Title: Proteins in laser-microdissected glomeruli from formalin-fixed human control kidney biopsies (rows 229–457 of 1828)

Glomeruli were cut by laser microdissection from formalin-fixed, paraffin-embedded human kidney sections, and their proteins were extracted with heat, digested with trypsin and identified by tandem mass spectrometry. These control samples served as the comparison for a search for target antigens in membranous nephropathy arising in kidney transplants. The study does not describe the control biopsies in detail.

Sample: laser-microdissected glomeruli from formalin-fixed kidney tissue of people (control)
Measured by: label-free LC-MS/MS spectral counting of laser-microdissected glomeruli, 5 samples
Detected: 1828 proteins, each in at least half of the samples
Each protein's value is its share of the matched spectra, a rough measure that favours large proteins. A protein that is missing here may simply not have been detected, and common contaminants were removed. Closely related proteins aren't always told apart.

Rank	Gene name	Protein id	Name	Abundance (%)
229	HLA-A	P04439	HLA class I histocompatibility antigen, A alpha chain	0.092
230	EPB41L2	O43491	Band 4.1-like protein 2	0.092
231	ATIC	P31939	Bifunctional purine biosynthesis protein ATIC	0.092
232	PCBP1	Q15365	Poly(rC)-binding protein 1	0.092
233	HBD/HBE1	P02042	Hemoglobin subunit delta	0.092
234	HP1BP3	Q5SSJ5	Heterochromatin protein 1-binding protein 3	0.092
235	CANX	P27824	Calnexin	0.092
236	APOE	P02649	Apolipoprotein E	0.092
237	MYLK	Q15746	Myosin light chain kinase, smooth muscle	0.091
238	GNAT3/GNAI2/GNAT1/…	A8MTJ3	Guanine nucleotide-binding protein G(t) subunit alpha-3	0.091
239	DDX39A/DDX39B	O00148	ATP-dependent RNA helicase DDX39A	0.091
240	NCL	P19338	Nucleolin	0.091
241	PODXL	O00592	Podocalyxin	0.091
242	TALDO1	P37837	Transaldolase	0.09
243	S100A9	P06702	Protein S100-A9	0.09
244	H1-4/H1-6/H1-1	P10412	Histone H1.4	0.09
245	CYB5R3	P00387	NADH-cytochrome b5 reductase 3	0.09
246	ESD	P10768	S-formylglutathione hydrolase	0.09
247	HP/HPR	P00738	Haptoglobin	0.09
248	LAP3	P28838	Cytosol aminopeptidase	0.09
249	MYPN/PALLD	Q86TC9	Myopalladin	0.089
250	AMBP	P02760	Protein AMBP	0.088
251	PGD	P52209	6-phosphogluconate dehydrogenase, decarboxylating	0.088
252	ALDH7A1	P49419	Alpha-aminoadipic semialdehyde dehydrogenase	0.088
253	VPS35	Q96QK1	Vacuolar protein sorting-associated protein 35	0.088
254	NHERF1	O14745	Na(+)/H(+) exchange regulatory cofactor NHE-RF1	0.088
255	MAP1B/MAP1A	P46821	Microtubule-associated protein 1B	0.088
256	FHL2	Q14192	Four and a half LIM domains protein 2	0.088
257	HYOU1	Q9Y4L1	Hypoxia up-regulated protein 1	0.087
258	SERPINA1/SERPINA2	P01009	Alpha-1-antitrypsin	0.087
259	NME2P1/NME2	O60361	Putative nucleoside diphosphate kinase	0.087
260	DSTN	P60981	Destrin	0.087
261	DDX3X/DDX3Y/DDX4	O00571	ATP-dependent RNA helicase DDX3X	0.087
262	TNC	P24821	Tenascin	0.087
263	CA1	P00915	Carbonic anhydrase 1	0.086
264	HK1/HK2/HK3	P19367	Hexokinase-1	0.086
265	CCT8	P50990	T-complex protein 1 subunit theta	0.086
266	TUBB8B/TUBB/TUBB1	A6NNZ2	Tubulin beta 8B	0.086
267	TUFM	P49411	Elongation factor Tu, mitochondrial	0.086
268	SEPTIN6/SEPTIN11	Q14141	Septin-6	0.086
269	RPL4	P36578	Large ribosomal subunit protein uL4	0.086
270	RPS4X	P62701	Small ribosomal subunit protein eS4, X isoform	0.085
271	EMILIN1	Q9Y6C2	EMILIN-1	0.085
272	ARF3/ARF1	P61204	ADP-ribosylation factor 3	0.085
273	SLC25A4	P12235	ADP/ATP translocase 1	0.085
274	MATR3	P43243	Matrin-3	0.085
275	CBR1	P16152	Carbonyl reductase [NADPH] 1	0.085
276	NQO1	P15559	NAD(P)H dehydrogenase [quinone] 1	0.084
277	IGKV1-5	P01602	Immunoglobulin kappa variable 1-5	0.084
278	LASP1	Q14847	LIM and SH3 domain protein 1	0.083
279	TNKS1BP1	Q9C0C2	182 kDa tankyrase-1-binding protein	0.083
280	TMOD3	Q9NYL9	Tropomodulin-3	0.082
281	NID2	Q14112	Nidogen-2	0.082
282	MACF1	O94854	Microtubule-actin cross-linking factor 1, isoforms 6/7	0.082
283	PABPC1/PABPC1L/PABPC1L2A/…	P11940	Polyadenylate-binding protein 1	0.082
284	HNRNPCL2/HNRNPCL3/HNRNPCL1/…	B2RXH8	Heterogeneous nuclear ribonucleoprotein C-like 2	0.082
285	HNRNPL	P14866	Heterogeneous nuclear ribonucleoprotein L	0.081
286	EHD4	Q9H223	EH domain-containing protein 4	0.081
287	AKAP12	Q02952	A-kinase anchor protein 12	0.081
288	ACADVL	P49748	Very long-chain specific acyl-CoA dehydrogenase, mitochondrial	0.081
289	SERPINB9	P50453	Serpin B9	0.08
290	MPRIP	Q6WCQ1	Myosin phosphatase Rho-interacting protein	0.08
291	GPD1	P21695	Glycerol-3-phosphate dehydrogenase [NAD(+)], cytoplasmic	0.08
292	KIF5C/KIF5B	O60282	Kinesin heavy chain isoform 5C	0.08
293	DDX1	Q92499	ATP-dependent RNA helicase DDX1	0.08
294	RTN4	Q9NQC3	Reticulon-4	0.08
295	RHOQ/CDC42/RHOJ	P17081	Rho-related GTP-binding protein RhoQ	0.08
296	KPNB1	Q14974	Importin subunit beta-1	0.08
297	HPX	P02790	Hemopexin	0.08
298	ITGA1	P56199	Integrin alpha-1	0.079
299	CTNNA1/CTNNA3	P35221	Catenin alpha-1	0.079
300	ADH5	P11766	Alcohol dehydrogenase class-3	0.079
301	GDI1	P31150	Rab GDP dissociation inhibitor alpha	0.079
302	PYGB	P11216	Glycogen phosphorylase, brain form	0.079
303	ALDH9A1	P49189	4-trimethylaminobutyraldehyde dehydrogenase	0.078
304	CNN1/CNN3	P51911	Calponin-1	0.078
305	EEF1G	P26641	Elongation factor 1-gamma	0.077
306	PFKL/PFKP	P17858	ATP-dependent 6-phosphofructokinase, liver type	0.077
307	PHB2	Q99623	Prohibitin-2	0.077
308	TRIM28	Q13263	Transcription intermediary factor 1-beta	0.077
309	CORO2B	Q9UQ03	Coronin-2B	0.077
310	PPP1CB	P62140	Serine/threonine-protein phosphatase PP1-beta catalytic subunit	0.077
311	CRYAB	P02511	Alpha-crystallin B chain	0.076
312	COL4A5	P29400	Collagen alpha-5(IV) chain	0.076
313	GNB1	P62873	Guanine nucleotide-binding protein G(I)/G(S)/G(T) subunit beta-1	0.076
314	HNRNPH1	P31943	Heterogeneous nuclear ribonucleoprotein H	0.076
315	CA2	P00918	Carbonic anhydrase 2	0.075
316	EIF4A2	Q14240	Eukaryotic initiation factor 4A-II	0.075
317	SEPTIN9	Q9UHD8	Septin-9	0.074
318	ALDH4A1	P30038	Delta-1-pyrroline-5-carboxylate dehydrogenase, mitochondrial	0.074
319	NPEPPSL1/NPEPPS	A6NEC2	Puromycin-sensitive aminopeptidase-like protein	0.074
320	TGFB1I1	O43294	Transforming growth factor beta-1-induced transcript 1 protein	0.074
321	CORO1B	Q9BR76	Coronin-1B	0.074
322	FBP1	P09467	Fructose-1,6-bisphosphatase 1	0.074
323	CAPN1	P07384	Calpain-1 catalytic subunit	0.074
324	IGLC7/IGLC6/IGLC2/…	A0M8Q6	Immunoglobulin lambda constant 7	0.074
325	CCT6A	P40227	T-complex protein 1 subunit zeta	0.074
326	CLIC4	Q9Y696	Chloride intracellular channel protein 4	0.074
327	NONO	Q15233	Non-POU domain-containing octamer-binding protein	0.074
328	BLVRB	P30043	Flavin reductase (NADPH)	0.073
329	ANXA4	P09525	Annexin A4	0.073
330	LGALS3BP	Q08380	Galectin-3-binding protein	0.073
331	HADHB	P55084	Trifunctional enzyme subunit beta, mitochondrial	0.073
332	ATP6V1A	P38606	V-type proton ATPase catalytic subunit A	0.073
333	PDLIM7	Q9NR12	PDZ and LIM domain protein 7	0.072
334	SLC4A1	P02730	Band 3 anion transport protein	0.072
335	CRIP2	P52943	Cysteine-rich protein 2	0.072
336	RPS3	P23396	Small ribosomal subunit protein uS3	0.072
337	BHMT	Q93088	Betaine--homocysteine S-methyltransferase 1	0.072
338	IDH1	O75874	Isocitrate dehydrogenase [NADP] cytoplasmic	0.072
339	FHL1	Q13642	Four and a half LIM domains protein 1	0.071
340	SUN2	Q9UH99	SUN domain-containing protein 2	0.071
341	CLIC1	O00299	Chloride intracellular channel protein 1	0.071
342	RPL6	Q02878	Large ribosomal subunit protein eL6	0.071
343	EIF5A/EIF5AL1/EIF5A2	P63241	Eukaryotic translation initiation factor 5A-1	0.07
344	ANXA7	P20073	Annexin A7	0.07
345	PDE2A/ACO1	O00408	cGMP-dependent 3',5'-cyclic phosphodiesterase	0.07
346	VAT1	Q99536	Synaptic vesicle membrane protein VAT-1 homolog	0.07
347	PSME1	Q06323	Proteasome activator complex subunit 1	0.07
348	HNRNPR	O43390	Heterogeneous nuclear ribonucleoprotein R	0.07
349	S100A6	P06703	Protein S100-A6	0.07
350	IDH2	P48735	Isocitrate dehydrogenase [NADP], mitochondrial	0.07
351	SERPINC1	P01008	Antithrombin-III	0.069
352	HSPA4L/HSPA4/HSPH1	O95757	Heat shock 70 kDa protein 4L	0.069
353	STK10/SLK	O94804	Serine/threonine-protein kinase 10	0.069
354	UQCRC1	P31930	Cytochrome b-c1 complex subunit 1, mitochondrial	0.069
355	CD2AP	Q9Y5K6	CD2-associated protein	0.069
356	SQOR	Q9Y6N5	Sulfide:quinone oxidoreductase, mitochondrial	0.069
357	CCT7	Q99832	T-complex protein 1 subunit eta	0.069
358	NCKAP1L/NCKAP1	P55160	Nck-associated protein 1-like	0.069
359	GSTA1	P08263	Glutathione S-transferase A1	0.069
360	PGM2	Q96G03	Phosphopentomutase	0.068
361	CTNND1	O60716	Catenin delta-1	0.068
362	TMSB4X	P62328	Thymosin beta-4	0.067
363	LTF	P02788	Lactotransferrin	0.067
364	USO1	O60763	General vesicular transport factor p115	0.067
365	ARHGDIA	P52565	Rho GDP-dissociation inhibitor 1	0.067
366	PHB1	P35232	Prohibitin 1	0.067
367	PDLIM1	O00151	PDZ and LIM domain protein 1	0.067
368	MDH1	P40925	Malate dehydrogenase, cytoplasmic	0.067
369	RACK1	P63244	Small ribosomal subunit protein RACK1	0.067
370	SND1	Q7KZF4	Staphylococcal nuclease domain-containing protein 1	0.067
371	KRT8	P05787	Keratin, type II cytoskeletal 8	0.067
372	ECHS1	P30084	Enoyl-CoA hydratase, mitochondrial	0.066
373	RAB15/RAB1A	P59190	Ras-related protein Rab-15	0.066
374	MYOF	Q9NZM1	Myoferlin	0.066
375	ITIH5	Q86UX2	Inter-alpha-trypsin inhibitor heavy chain H5	0.066
376	NDRG1	Q92597	Protein NDRG1	0.065
377	RAB7A	P51149	Ras-related protein Rab-7a	0.065
378	YWHAG	P61981	14-3-3 protein gamma	0.065
379	ALDH6A1	Q02252	Methylmalonate-semialdehyde/malonate-semialdehyde dehydrogenase [acylating], mitochondrial	0.065
380	VWA1	Q6PCB0	von Willebrand factor A domain-containing protein 1	0.065
381	NPM1	P06748	Nucleophosmin	0.065
382	GRHPR	Q9UBQ7	Glyoxylate reductase/hydroxypyruvate reductase	0.065
383	CAPZA2	P47755	F-actin-capping protein subunit alpha-2	0.065
384	SERPINH1	P50454	Serpin H1	0.065
385	DLD	P09622	Dihydrolipoyl dehydrogenase, mitochondrial	0.065
386	CCT5	P48643	T-complex protein 1 subunit epsilon	0.065
387	RTCB	Q9Y3I0	RNA-splicing ligase RtcB homolog	0.064
388	LIMS2	Q7Z4I7	LIM and senescent cell antigen-like-containing domain protein 2	0.064
389	HSPA12B	Q96MM6	Heat shock 70 kDa protein 12B	0.064
390	DNM2/DNM1/DNM3	P50570	Dynamin-2	0.064
391	STOM	P27105	Stomatin	0.064
392	YWHAB	P31946	14-3-3 protein beta/alpha	0.064
393	HMGB1P1/HMGB1	B2RPK0	High mobility group protein B1-like 1	0.064
394	HSD17B10	Q99714	3-hydroxyacyl-CoA dehydrogenase type-2	0.064
395	HSD17B4	P51659	Peroxisomal multifunctional enzyme type 2	0.063
396	PDIA6	Q15084	Protein disulfide-isomerase A6	0.063
397	PECAM1	P16284	Platelet endothelial cell adhesion molecule	0.063
398	RRBP1	Q9P2E9	Ribosome-binding protein 1	0.063
399	GOT1	P17174	Aspartate aminotransferase, cytoplasmic	0.063
400	TOM1L2	Q6ZVM7	TOM1-like protein 2	0.062
401	SERPINB6	P35237	Serpin B6	0.062
402	ICAM1	P05362	Intercellular adhesion molecule 1	0.062
403	PSMD2	Q13200	26S proteasome non-ATPase regulatory subunit 2	0.062
404	DAG1	Q14118	Dystroglycan 1	0.062
405	ACTR1B	P42025	Beta-centractin	0.062
406	ALDOC	P09972	Fructose-bisphosphate aldolase C	0.062
407	PSMA1	P25786	Proteasome subunit alpha type-1	0.062
408	OGDH/OGDHL	Q02218	2-oxoglutarate dehydrogenase complex component E1	0.061
409	C9	P02748	Complement component C9	0.061
410	TKFC	Q3LXA3	Triokinase/FMN cyclase	0.061
411	DDN	O94850	Dendrin	0.061
412	ADD3	Q9UEY8	Gamma-adducin	0.061
413	CS	O75390	Citrate synthase, mitochondrial	0.06
414	ATP6V1B1/ATP6V1B2	P15313	V-type proton ATPase subunit B, kidney isoform	0.06
415	WARS1	P23381	Tryptophan--tRNA ligase, cytoplasmic	0.06
416	PEPD	P12955	Xaa-Pro dipeptidase	0.06
417	ANXA13/ANXA11	P27216	Annexin A13	0.06
418	CCT4	P50991	T-complex protein 1 subunit delta	0.06
419	SDHA	P31040	Succinate dehydrogenase [ubiquinone] flavoprotein subunit, mitochondrial	0.06
420	H1-0	P07305	Histone H1.0	0.059
421	PCK2	Q16822	Phosphoenolpyruvate carboxykinase [GTP], mitochondrial	0.059
422	STIP1	P31948	Stress-induced-phosphoprotein 1	0.059
423	DARS1	P14868	Aspartate--tRNA ligase, cytoplasmic	0.058
424	SUCLG2	Q96I99	Succinate--CoA ligase [GDP-forming] subunit beta, mitochondrial	0.058
425	RBMXL2/RBMX/RCOR2/…	O75526	RNA-binding motif protein, X-linked-like-2	0.058
426	PTPRB/PTPRO	P23467	Receptor-type tyrosine-protein phosphatase beta	0.058
427	DCTN2	Q13561	Dynactin subunit 2	0.058
428	H3C1/H3-4/H3-5	P68431	Histone H3.1	0.058
429	MAPK1	P28482	Mitogen-activated protein kinase 1	0.057
430	PGLS	O95336	6-phosphogluconolactonase	0.057
431	ETFA	P13804	Electron transfer flavoprotein subunit alpha, mitochondrial	0.057
432	CRYZ	Q08257	Quinone oxidoreductase	0.057
433	ABHD14B	Q96IU4	Putative protein-lysine deacylase ABHD14B	0.057
434	DDAH2	O95865	Putative hydrolase DDAH2	0.057
435	TPP1	O14773	Tripeptidyl-peptidase 1	0.057
436	DBNL	Q9UJU6	Drebrin-like protein	0.057
437	KANK4/KANK2	Q5T7N3	KN motif and ankyrin repeat domain-containing protein 4	0.057
438	PALS1	Q8N3R9	Protein PALS1	0.056
439	GC	P02774	Vitamin D-binding protein	0.056
440	SLC44A2	Q8IWA5	Choline transporter-like protein 2	0.056
441	IMMT	Q16891	MICOS complex subunit MIC60	0.056
442	RPLP0/RPLP0P6	P05388	Large ribosomal subunit protein uL10	0.056
443	MAPRE1	Q15691	Microtubule-associated protein RP/EB family member 1	0.056
444	RAB25/RAB11A/RAB11B	P57735	Ras-related protein Rab-25	0.056
445	ITGA8	P53708	Integrin alpha-8	0.056
446	COPG2/COPG1	Q9UBF2	Coatomer subunit gamma-2	0.056
447	STAT1	P42224	Signal transducer and activator of transcription 1-alpha/beta	0.055
448	RAN	P62826	GTP-binding nuclear protein Ran	0.055
449	RPSA2/RPSA	A0A8I5KQE6	Small ribosomal subunit protein uS2B	0.055
450	APCS	P02743	Serum amyloid P-component	0.055
451	PSAP	P07602	Prosaposin	0.054
452	HLA-B	P01889	HLA class I histocompatibility antigen, B alpha chain	0.054
453	VDAC2	P45880	Non-selective voltage-gated ion channel VDAC2	0.054
454	ATP2A1/ATP2A2	O14983	Sarcoplasmic/endoplasmic reticulum calcium ATPase 1	0.054
455	LANCL1	O43813	Glutathione S-transferase LANCL1	0.054
456	IGHG3	P01860	Immunoglobulin heavy constant gamma 3	0.053
457	FTCD	O95954	Formimidoyltransferase-cyclodeaminase	0.053